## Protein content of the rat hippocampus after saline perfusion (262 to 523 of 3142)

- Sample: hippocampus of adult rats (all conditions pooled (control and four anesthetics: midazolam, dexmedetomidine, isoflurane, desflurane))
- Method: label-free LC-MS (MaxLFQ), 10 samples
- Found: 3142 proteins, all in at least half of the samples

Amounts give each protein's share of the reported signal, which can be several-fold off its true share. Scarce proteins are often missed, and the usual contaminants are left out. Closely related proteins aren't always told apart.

| rank | symbol | protein name | abundance (%) |
| --- | --- | --- | --- |
| 262 | Arf1/Arf3 | ADP-ribosylation factor 1 | 0.064 |
| 263 | Calb2 | Calretinin | 0.063 |
| 264 | P56571 | ES1 protein homolog, mitochondrial | 0.063 |
| 265 | Atp2b1 | Plasma membrane calcium-transporting ATPase 1 | 0.062 |
| 266 | Dnaja3 | DnaJ homolog subfamily A member 3, mitochondrial | 0.062 |
| 267 | Ndufa10 | NADH dehydrogenase [ubiquinone] 1 alpha subcomplex subunit 10, mitochondrial | 0.061 |
| 268 | Fkbp1a | Peptidyl-prolyl cis-trans isomerase FKBP1A | 0.06 |
| 269 | Hsph1 | Heat shock protein 105 kDa | 0.059 |
| 270 | Pc | Pyruvate carboxylase, mitochondrial | 0.059 |
| 271 | Gpm6a | Neuronal membrane glycoprotein M6-a | 0.059 |
| 272 | Hpcal1 | Hippocalcin-like protein 1 | 0.058 |
| 273 | Septin2 | Septin-2 | 0.057 |
| 274 | Atp5mg | ATP synthase F(0) complex subunit g, mitochondrial | 0.056 |
| 275 | Cox5b | Cytochrome c oxidase subunit 5B, mitochondrial | 0.056 |
| 276 | Tomm70 | Mitochondrial import receptor subunit TOM70 | 0.056 |
| 277 | Marcks | Myristoylated alanine-rich C-kinase substrate | 0.056 |
| 278 | Dlst | Dihydrolipoyllysine-residue succinyltransferase component of 2-oxoglutarate dehydrogenase complex, mitochondrial | 0.056 |
| 279 | Cct2 | T-complex protein 1 subunit beta | 0.054 |
| 280 | Gpd1 | Glycerol-3-phosphate dehydrogenase [NAD(+)], cytoplasmic | 0.054 |
| 281 | Rap1gds1 | Rap1 GTPase-GDP dissociation stimulator 1 | 0.054 |
| 282 | Cct8 | T-complex protein 1 subunit theta | 0.053 |
| 283 | Cct3 | T-complex protein 1 subunit gamma | 0.053 |
| 284 | Ndufs2 | NADH dehydrogenase [ubiquinone] iron-sulfur protein 2, mitochondrial | 0.053 |
| 285 | Slc25a22 | Mitochondrial glutamate carrier 1 | 0.053 |
| 286 | Txn | Thioredoxin | 0.052 |
| 287 | Atp6v1h | V-type proton ATPase subunit H | 0.052 |
| 288 | Usp5 | Ubiquitin carboxyl-terminal hydrolase | 0.051 |
| 289 | Phb2 | Prohibitin-2 | 0.051 |
| 290 | Crym | Ketimine reductase mu-crystallin | 0.051 |
| 291 | Nptn | Neuroplastin | 0.051 |
| 292 | Cap1 | Adenylyl cyclase-associated protein 1 | 0.051 |
| 293 | Cd9 | CD9 antigen | 0.051 |
| 294 | Slc3a2 | Amino acid transporter heavy chain SLC3A2 | 0.051 |
| 295 | Actr3 | Actin-related protein 3 | 0.05 |
| 296 | Rab6a | Ras-related protein Rab-6A | 0.05 |
| 297 | Tagln3 | Transgelin-3 | 0.05 |
| 298 | Rab1A | Ras-related protein Rab-1A | 0.05 |
| 299 | Tcp1 | T-complex protein 1 subunit alpha | 0.05 |
| 300 | Ran/Rasl2-9 | GTP-binding nuclear protein Ran | 0.05 |
| 301 | Gap43 | Neuromodulin | 0.05 |
| 302 | Pgm1 | Phosphoglucomutase-1 | 0.05 |
| 303 | Ganab | Glucosidase II alpha subunit | 0.05 |
| 304 | Rhoa | Transforming protein RhoA | 0.05 |
| 305 | Ahcyl1 | S-adenosylhomocysteine hydrolase-like protein 1 | 0.049 |
| 306 | Vdac3 | Non-selective voltage-gated ion channel VDAC3 | 0.049 |
| 307 | Ppp1cb | Serine/threonine-protein phosphatase PP1-beta catalytic subunit | 0.049 |
| 308 | Ube2n | Ubiquitin-conjugating enzyme E2 N | 0.049 |
| 309 | Dlg4 | Disks large homolog 4 | 0.049 |
| 310 | Ndufa9 | NADH dehydrogenase [ubiquinone] 1 alpha subcomplex subunit 9, mitochondrial | 0.049 |
| 311 | Uqcrh | Cytochrome b-c1 complex subunit 6, mitochondrial | 0.049 |
| 312 | Cplx2 | Complexin-2 | 0.048 |
| 313 | Ddah1 | N(G),N(G)-dimethylarginine dimethylaminohydrolase 1 | 0.048 |
| 314 | Atp6v0a1 | V-type proton ATPase 116 kDa subunit a 1 | 0.048 |
| 315 | Dstn | Destrin | 0.048 |
| 316 | Ap1b1 | AP-1 complex subunit beta-1 | 0.048 |
| 317 | Glo1 | Lactoylglutathione lyase | 0.048 |
| 318 | Cct5 | T-complex protein 1 subunit epsilon | 0.048 |
| 319 | Cct4 | T-complex protein 1 subunit delta | 0.048 |
| 320 | Pfn1 | Profilin-1 | 0.047 |
| 321 | Pcmt1 | Protein-L-isoaspartate(D-aspartate) O-methyltransferase | 0.047 |
| 322 | Nckap1 | Nck-associated protein 1 | 0.047 |
| 323 | Omg | Oligodendrocyte-myelin glycoprotein | 0.047 |
| 324 | Acat1 | Acetyl-CoA acetyltransferase, mitochondrial | 0.047 |
| 325 | Hsp90b1 | Endoplasmin | 0.047 |
| 326 | A0A140TAA1 |  | 0.047 |
| 327 | Scrn1 | Secernin-1 | 0.047 |
| 328 | Atp5me | ATP synthase F(0) complex subunit e, mitochondrial | 0.046 |
| 329 | Letm1 | Mitochondrial proton/calcium exchanger protein | 0.046 |
| 330 | Ppp2ca | Serine/threonine-protein phosphatase 2A catalytic subunit alpha isoform | 0.046 |
| 331 | Lap3 | Cytosol aminopeptidase | 0.046 |
| 332 | Rab2a | small monomeric GTPase | 0.046 |
| 333 | Pea15 | Astrocytic phosphoprotein PEA-15 | 0.046 |
| 334 | Capzb | F-actin-capping protein subunit beta | 0.046 |
| 335 | Atp5f1d | ATP synthase F(1) complex subunit delta, mitochondrial | 0.045 |
| 336 | LOC685596 | Cytochrome b-c1 complex subunit 7 | 0.045 |
| 337 | Psat1 | Phosphoserine aminotransferase | 0.045 |
| 338 | Impact | Protein IMPACT | 0.045 |
| 339 | Akr1b1 | Aldo-keto reductase family 1 member B1 | 0.045 |
| 340 | Ndufa5 | NADH dehydrogenase [ubiquinone] 1 alpha subcomplex subunit 5 | 0.044 |
| 341 | Acot7 | Cytosolic acyl coenzyme A thioester hydrolase | 0.044 |
| 342 | Hadha | Trifunctional enzyme subunit alpha, mitochondrial | 0.044 |
| 343 | Prdx3 | Thioredoxin-dependent peroxide reductase, mitochondrial | 0.044 |
| 344 | Gnaq | Guanine nucleotide-binding protein subunit alpha | 0.044 |
| 345 | Opa1 | Dynamin-like GTPase OPA1, mitochondrial | 0.044 |
| 346 | Add2 | Beta-adducin | 0.043 |
| 347 | Cadm3 | Cell adhesion molecule 3 | 0.043 |
| 348 | Cct7 | T-complex protein 1 subunit eta | 0.043 |
| 349 | Epb41l2 | Erythrocyte membrane protein band 4.1-like 2 | 0.043 |
| 350 | Cyfip2 | Cytoplasmic FMR1-interacting protein | 0.043 |
| 351 | Alb | Albumin | 0.043 |
| 352 | Rtn3 | Reticulon-3 | 0.043 |
| 353 | Pvalb | Parvalbumin alpha | 0.043 |
| 354 | Hnrnpk | Heterogeneous nuclear ribonucleoprotein K | 0.042 |
| 355 | Prkcg | Protein kinase C gamma type | 0.042 |
| 356 | Gja1 | Gap junction alpha-1 protein | 0.042 |
| 357 | Stx1a | Syntaxin-1A | 0.042 |
| 358 | Rab7a | Ras-related protein Rab-7a | 0.042 |
| 359 | Cct6a | T-complex protein 1 subunit zeta | 0.041 |
| 360 | Kpnb1 | Importin subunit beta-1 | 0.041 |
| 361 | Ndufs3 | NADH dehydrogenase [ubiquinone] iron-sulfur protein 3, mitochondrial | 0.041 |
| 362 | Sdhb | Succinate dehydrogenase [ubiquinone] iron-sulfur subunit, mitochondrial | 0.041 |
| 363 | Dctn1 | Dynactin subunit 1 | 0.041 |
| 364 | Apoe | Apolipoprotein E | 0.041 |
| 365 | Eef1g | Elongation factor 1-gamma | 0.041 |
| 366 | Phgdh | D-3-phosphoglycerate dehydrogenase | 0.041 |
| 367 | H3-3b | Histone H3.3 | 0.041 |
| 368 | Gsta3 | Glutathione S-transferase alpha-3 | 0.04 |
| 369 | Plcb1 | 1-phosphatidylinositol 4,5-bisphosphate phosphodiesterase beta-1 | 0.04 |
| 370 | Dnajc6 | Auxilin | 0.04 |
| 371 | Nme2 | Nucleoside diphosphate kinase B | 0.04 |
| 372 | Clta | Clathrin light chain A | 0.04 |
| 373 | Cdc42 | Cell division control protein 42 homolog | 0.04 |
| 374 | Syngap1 | Ras/Rap GTPase-activating protein SynGAP | 0.04 |
| 375 | Otub1 | Ubiquitin thioesterase OTUB1 | 0.039 |
| 376 | Stmn1 | Stathmin | 0.039 |
| 377 | Asrgl1 | Isoaspartyl peptidase/L-asparaginase | 0.039 |
| 378 | Map2k1 | Dual specificity mitogen-activated protein kinase kinase 1 | 0.039 |
| 379 | Aqp4 | Aquaporin-4 | 0.039 |
| 380 | Capza2 | F-actin-capping protein subunit alpha-2 | 0.039 |
| 381 | Aars1 | Alanine--tRNA ligase, cytoplasmic | 0.038 |
| 382 | Pcp4 | Calmodulin regulator protein PCP4 | 0.038 |
| 383 | Cyrib | Fam49b protein | 0.038 |
| 384 | Akr1a1 | Aldo-keto reductase family 1 member A1 | 0.038 |
| 385 | Camkv | CaM kinase-like vesicle-associated protein | 0.038 |
| 386 | Cox6a1 | Cytochrome c oxidase subunit 6A1, mitochondrial | 0.038 |
| 387 | Dctn2 | Dynactin subunit 2 | 0.038 |
| 388 | Ahcy | Adenosylhomocysteinase | 0.038 |
| 389 | Napa | Alpha-soluble NSF attachment protein | 0.038 |
| 390 | Rab14 | Ras-related protein Rab-14 | 0.038 |
| 391 | Camk2d | Calcium/calmodulin-dependent protein kinase type II subunit delta | 0.038 |
| 392 | Cntnap1 | Contactin-associated protein 1 | 0.038 |
| 393 | Wdr7 | WD repeat-containing protein 7 | 0.038 |
| 394 | Septin3 | Neuronal-specific septin-3 | 0.037 |
| 395 | Vps35 | Vacuolar protein sorting-associated protein 35 | 0.037 |
| 396 | Hprt1 | Hypoxanthine-guanine phosphoribosyltransferase | 0.037 |
| 397 | Me3 | Malic enzyme | 0.037 |
| 398 | Nipsnap1 | Nipsnap homolog 1 | 0.037 |
| 399 | Acsl6 | Long-chain-fatty-acid--CoA ligase 6 | 0.037 |
| 400 | Atp6v0d1 | V-type proton ATPase subunit | 0.037 |
| 401 | Arpc1a | Actin-related protein 2/3 complex subunit 1A | 0.037 |
| 402 | Vcan | Versican core protein | 0.037 |
| 403 | Dpysl4 | Dihydropyrimidinase-related protein 4 | 0.037 |
| 404 | Prkcb | Protein kinase C beta type | 0.036 |
| 405 | Cox6c2 | Cytochrome c oxidase subunit 6C-2 | 0.036 |
| 406 | Dpp6 | A-type potassium channel modulatory protein DPP6 | 0.036 |
| 407 | Cltb | Clathrin light chain B | 0.036 |
| 408 | Ndufv2 | NADH dehydrogenase [ubiquinone] flavoprotein 2, mitochondrial | 0.036 |
| 409 | Rap1b | Ras-related protein Rap-1b | 0.035 |
| 410 | Sh3glb2 | Endophilin-B2 | 0.035 |
| 411 | Cadm2 | Cell adhesion molecule 2 | 0.035 |
| 412 | Oxr1 | Oxidation resistance protein 1 | 0.035 |
| 413 | Camk2g | Calcium/calmodulin-dependent protein kinase type II subunit gamma | 0.035 |
| 414 | Sirpa | Tyrosine-protein phosphatase non-receptor type substrate 1 | 0.035 |
| 415 | Pcbp2 | Poly(RC) binding protein 2 | 0.035 |
| 416 | Ndufb10 | NADH dehydrogenase [ubiquinone] 1 beta subcomplex subunit 10 | 0.034 |
| 417 | Actr2 | Actin-related protein 2 | 0.034 |
| 418 | Aldh6a1 | Methylmalonate-semialdehyde/malonate-semialdehyde dehydrogenase [acylating], mitochondrial | 0.034 |
| 419 | Lsamp | Limbic system-associated membrane protein | 0.034 |
| 420 | Napg | Gamma-soluble NSF attachment protein | 0.034 |
| 421 | Dbn1 | Drebrin | 0.034 |
| 422 | Ehd3 | EH domain-containing protein 3 | 0.034 |
| 423 | Cisd1 | CDGSH iron-sulfur domain-containing protein 1 | 0.034 |
| 424 | Ptprz1 | Receptor-type tyrosine-protein phosphatase zeta | 0.034 |
| 425 | Kcnab2 | Voltage-gated potassium channel subunit beta-2 | 0.034 |
| 426 | Atp2b4 | Plasma membrane calcium-transporting ATPase 4 | 0.034 |
| 427 | Dlg2 | Disks large homolog 2 | 0.034 |
| 428 | Hnrnpa3 | Heterogeneous nuclear ribonucleoprotein A3 | 0.034 |
| 429 | Actn4 | Actinin alpha 4 | 0.034 |
| 430 | Pitpna | Phosphatidylinositol transfer protein alpha isoform | 0.034 |
| 431 | Eif4a2 | Eukaryotic initiation factor 4A-II | 0.034 |
| 432 | Septin4 | Septin-4 | 0.034 |
| 433 | Ppp1r7 | Protein phosphatase 1 regulatory subunit 7 | 0.034 |
| 434 | Cnrip1 | CB1 cannabinoid receptor-interacting protein 1 | 0.033 |
| 435 | Aak1 | AP2-associated protein kinase 1 | 0.033 |
| 436 | Matr3 | Matrin-3 | 0.033 |
| 437 | Gng2 | Guanine nucleotide-binding protein subunit gamma | 0.033 |
| 438 | Myo1d | Unconventional myosin-Id | 0.033 |
| 439 | Csrp1 | Cysteine and glycine-rich protein 1 | 0.033 |
| 440 | Atp2b3 | Plasma membrane calcium-transporting ATPase 3 | 0.033 |
| 441 | Anxa5 | Annexin A5 | 0.033 |
| 442 | Oxct1 | Succinyl-CoA:3-ketoacid coenzyme A transferase 1, mitochondrial | 0.033 |
| 443 | Rab11b/Rab11a | Ras-related protein Rab-11B | 0.033 |
| 444 | Vat1l | Vesicle amine transport 1-like | 0.033 |
| 445 | Idh2 | Isocitrate dehydrogenase [NADP], mitochondrial | 0.033 |
| 446 | Pafah1b2 | Platelet-activating factor acetylhydrolase IB subunit alpha2 | 0.032 |
| 447 | Aldh2 | Aldehyde dehydrogenase, mitochondrial | 0.032 |
| 448 | Gsn | Gelsolin | 0.032 |
| 449 | Gnai2 | Guanine nucleotide-binding protein G(i) subunit alpha-2 | 0.032 |
| 450 | Ncald | Neurocalcin-delta | 0.032 |
| 451 | Dbi | Acyl-CoA-binding protein | 0.032 |
| 452 | Eif5a | Eukaryotic translation initiation factor 5A-1 | 0.032 |
| 453 | Actr1a | Alpha-centractin | 0.032 |
| 454 | Sfxn3 | Sideroflexin-3 | 0.032 |
| 455 | Sv2b | Synaptic vesicle glycoprotein 2B | 0.031 |
| 456 | Cndp2 | Cytosolic non-specific dipeptidase | 0.031 |
| 457 | Arpc2 | Actin-related protein 2/3 complex subunit 2 | 0.031 |
| 458 | Ndufa8 | NADH dehydrogenase [ubiquinone] 1 alpha subcomplex subunit 8 | 0.031 |
| 459 | Map4 | Microtubule-associated protein | 0.031 |
| 460 | Mapre3 | Microtubule-associated protein RP/EB family member 3 | 0.031 |
| 461 | Dnm3 | Dynamin-3 | 0.031 |
| 462 | Prkar2b | cAMP-dependent protein kinase type II-beta regulatory subunit | 0.031 |
| 463 | Pkp4 | Plakophilin 4 | 0.031 |
| 464 | Vapa | Vesicle-associated membrane protein-associated protein A | 0.03 |
| 465 | Ogdhl | 2-oxoglutarate dehydrogenase-like, mitochondrial | 0.03 |
| 466 | Fahd2a | Oxaloacetate tautomerase Fahd2a, mitochondrial | 0.03 |
| 467 | Pfkl | ATP-dependent 6-phosphofructokinase, liver type | 0.03 |
| 468 | Atp5mf | ATP synthase F(0) complex subunit f, mitochondrial | 0.03 |
| 469 | Efhd2 | EF-hand domain-containing protein D2 | 0.03 |
| 470 | Rufy3 | Protein RUFY3 | 0.03 |
| 471 | Prkacb | cAMP-dependent protein kinase catalytic subunit beta | 0.029 |
| 472 | Slc32a1 | Vesicular inhibitory amino acid transporter | 0.029 |
| 473 | Tln2 | Talin 2 | 0.029 |
| 474 | Eprs1 | Bifunctional glutamate/proline--tRNA ligase | 0.029 |
| 475 | Srcin1 | SRC kinase signaling inhibitor 1 | 0.029 |
| 476 | Cd81 | CD81 antigen | 0.029 |
| 477 | Lasp1 | LIM and SH3 domain protein 1 | 0.029 |
| 478 | Rab10 | Ras-related protein Rab-10 | 0.029 |
| 479 | Rph3a | Rabphilin-3A | 0.029 |
| 480 | Atp6v1d | V-type proton ATPase subunit D | 0.029 |
| 481 | Skp1 | S-phase kinase-associated protein 1 | 0.028 |
| 482 | Uqcrq | Cytochrome b-c1 complex subunit 8 | 0.028 |
| 483 | Ola1 | Obg-like ATPase 1 | 0.028 |
| 484 | Ctnnb1 | Catenin beta-1 | 0.028 |
| 485 | Ap3d1 | AP-3 complex subunit delta-1 | 0.028 |
| 486 | Palm | Paralemmin-1 | 0.028 |
| 487 | Capn2 | Calpain-2 catalytic subunit | 0.028 |
| 488 | Macf1 | Microtubule-actin crosslinking factor 1 | 0.028 |
| 489 | Cap2 | Adenylyl cyclase-associated protein 2 | 0.028 |
| 490 | Vcpip1 | Deubiquitinating protein VCPIP1 | 0.027 |
| 491 | Hpca | Neuron-specific calcium-binding protein hippocalcin | 0.027 |
| 492 | Mgst3 | Microsomal glutathione S-transferase 3 | 0.027 |
| 493 | Atp5mk | ATP synthase F(0) complex subunit k, mitochondrial | 0.027 |
| 494 | Hsd17b10 | 3-hydroxyacyl-CoA dehydrogenase type-2 | 0.027 |
| 495 | Dnm2 | Dynamin-2 | 0.027 |
| 496 | Atl1 | Atlastin-1 | 0.027 |
| 497 | Hnrnpu | Heterogeneous nuclear ribonucleoprotein U | 0.027 |
| 498 | Atic | Bifunctional purine biosynthesis protein ATIC | 0.027 |
| 499 | S100a1 | Protein S100-A1 | 0.027 |
| 500 | Anxa6 | Annexin A6 | 0.027 |
| 501 | Phyhipl | Phytanoyl-CoA hydroxylase-interacting protein-like | 0.026 |
| 502 | Maoa | Amine oxidase [flavin-containing] A | 0.026 |
| 503 | Hapln1 | Hyaluronan and proteoglycan link protein 1 | 0.026 |
| 504 | Gphn | Gephyrin | 0.026 |
| 505 | Hnrnpa1 | Heterogeneous nuclear ribonucleoprotein A1 | 0.026 |
| 506 | Ndufs6 | NADH dehydrogenase [ubiquinone] iron-sulfur protein 6, mitochondrial | 0.026 |
| 507 | Ppid | Peptidyl-prolyl cis-trans isomerase D | 0.026 |
| 508 | Slc8a2 | Sodium/calcium exchanger 2 | 0.026 |
| 509 | C1qbp | Complement component 1 Q subcomponent-binding protein, mitochondrial | 0.026 |
| 510 | Vat1 | Synaptic vesicle membrane protein VAT-1 homolog | 0.026 |
| 511 | Ndufs4 | NADH dehydrogenase [ubiquinone] iron-sulfur protein 4, mitochondrial | 0.026 |
| 512 | Pde2a | cGMP-dependent 3',5'-cyclic phosphodiesterase | 0.026 |
| 513 | Ncan | Neurocan core protein | 0.026 |
| 514 | A0A0G2JSW3 |  | 0.026 |
| 515 | Baiap2 | BAR/IMD domain-containing adapter protein 2 | 0.026 |
| 516 | A0A0G2QC06 |  | 0.026 |
| 517 | Pcsk1n | ProSAAS | 0.026 |
| 518 | Bcat1 | Branched-chain-amino-acid aminotransferase, cytosolic | 0.026 |
| 519 | Ap3b2 | AP-3 complex subunit beta | 0.026 |
| 520 | Impa1 | Inositol monophosphatase 1 | 0.025 |
| 521 | Pdxk | Pyridoxal kinase | 0.025 |
| 522 | Ermn | Ermin | 0.025 |
| 523 | Auh | Methylglutaconyl-CoA hydratase, mitochondrial | 0.025 |